# Small molecules in gastrocnemius muscle of sedentary adult male F344 rats (negative-mode LC-MS)

Adult male Fischer 344 rats, about six months old, acted as sedentary controls for an eight-week progressive treadmill endurance programme, and their gastrocnemius muscle was collected at the end. Control rats were handled like the trained group, spending 15 minutes a day, five days a week, on a treadmill that did not move. The powdered muscle was profiled by untargeted reversed-phase LC-MS in negative ion mode, which mainly detects acidic small molecules such as organic acids, amino acids, fatty acids and bile acids.

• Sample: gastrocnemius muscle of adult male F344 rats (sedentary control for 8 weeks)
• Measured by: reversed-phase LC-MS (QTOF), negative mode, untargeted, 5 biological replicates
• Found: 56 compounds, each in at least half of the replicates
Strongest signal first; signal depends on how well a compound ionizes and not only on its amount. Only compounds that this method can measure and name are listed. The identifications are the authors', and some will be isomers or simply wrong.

| rank | molecule |
| --- | --- |
| 1 | Taurine |
| 2 | Citric acid |
| 3 | Phenylalanine |
| 4 | Tryptophan |
| 5 | Tyrosine |
| 6 | FA 22:6 |
| 7 | Lactic acid |
| 8 | Histidine |
| 9 | Sphingosine 1-phosphate |
| 10 | Tauro-alpha-muricholic acid or Tauro-beta-muricholic acid |
| 11 | Malic acid |
| 12 | Glutamine |
| 13 | Tauromuricholic acid |
| 14 | 2-Hydroxybutyric acid |
| 15 | Glutamic acid |
| 16 | Uric acid |
| 17 | 4-Methyl-2-oxopentanoic acid |
| 18 | EPA |
| 19 | 3-Methyl-2-oxopentanoic acid |
| 20 | Hydroxyphenyllactic acid |
| 21 | Glycocholic acid |
| 22 | Glycohyocholic acid |
| 23 | Uridine |
| 24 | Phenylacetic acid |
| 25 | 3-Hydroxybutyric acid |
| 26 | Aspartic acid |
| 27 | FA 22:5 |
| 28 | Tauro-alpha-muricholic acid |
| 29 | Serine |
| 30 | FA 18:3 |
| 31 | Hippuric acid |
| 32 | Deoxycholic acid |
| 33 | Kynurenic acid |
| 34 | Deoxycytidine |
| 35 | Chenodeoxycholic acid |
| 36 | Taurohyodeoxycholic acid |
| 37 | Tauroursodeoxycholic acid |
| 38 | gamma-Glutamylleucine |
| 39 | Threonine |
| 40 | omega-Muricholic acid |
| 41 | alpha-Muricholic acid |
| 42 | 3-Hydroxybenzoic acid |
| 43 | cis-Aconitic acid |
| 44 | FA 8:0;O |
| 45 | beta-Muricholic acid |
| 46 | Ursodeoxycholic acid |
| 47 | Cholic acid |
| 48 | Phenyllactic acid |
| 49 | Hydroxyindoleacetic acid |
| 50 | Hyodeoxycholic acid |
| 51 | FA 10:0 |
| 52 | N-Acetylleucine |
| 53 | N-Acetylphenylalanine |
| 54 | FA 14:2 |
| 55 | Indolelactic acid |
| 56 | FA 18:4 |

Taurine dominates the signal, with citric acid, phenylalanine, tryptophan, tyrosine and docosahexaenoic acid (FA 22:6) next. Bile acids such as tauromuricholic and glycocholic acids appear throughout the list and probably reflect blood within the muscle. Because untargeted intensities depend on ionization efficiency, compare ranks between unrelated compounds with caution.